**NKAIN1 Sodium/potassium-transporting ATPase subunit beta-1-interacting protein 1 in Homo sapiens**

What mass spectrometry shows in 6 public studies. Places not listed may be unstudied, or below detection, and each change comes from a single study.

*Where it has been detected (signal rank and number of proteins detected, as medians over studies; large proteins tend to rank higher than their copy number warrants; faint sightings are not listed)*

iPSC-derived neurons: no. 4200 of 8200 (2 studies, 3900 to 4400)
iPSC-derived dopaminergic neurons: no. 4600 of 8800 (1 study)

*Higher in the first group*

14 days of differentiation (PBS) vs undifferentiated [human neural stem cells differentiated in culture for 14 days vs human neural stem cells in culture]: quantified only in PBS (n=3)
Ngn2-induced neurons (18 days) vs hiPSCs [human hiPSC-derived Ngn2-induced neurons vs human hiPSCs]: quantified only in iN neurons (n=2)
day 3 of neuronal differentiation vs undifferentiated iPSCs [human KOLF2.1J iPSCs differentiated into neurons in culture]: 4.1× (n=5)
day 7 of neuronal differentiation vs undifferentiated iPSCs [human KOLF2.1J iPSCs differentiated into neurons in culture]: 35× (n=5)
day 10 of neuronal differentiation vs undifferentiated iPSCs [human KOLF2.1J iPSCs differentiated into neurons in culture]: 34× (n=5)
day 14 of neuronal differentiation vs undifferentiated iPSCs [human KOLF2.1J iPSCs differentiated into neurons in culture]: 35× (n=5); this study has 2 more such comparisons

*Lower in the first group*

ATG12 knockout vs wild type [human H9 embryonic stem cell-derived induced neurons at day 20 of differentiation]: 1.3× (n=4)